## SUMO-activating enzyme subunit 1 (SAE1), Felis catus

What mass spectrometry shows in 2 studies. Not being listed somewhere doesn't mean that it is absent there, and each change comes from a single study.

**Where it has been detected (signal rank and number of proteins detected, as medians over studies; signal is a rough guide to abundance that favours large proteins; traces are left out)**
- renal cortex  #1100 of 2600 (1 study)
- renal medulla  #1200 of 2400 (1 study)
- oocytes  #1500 of 3200 (1 study)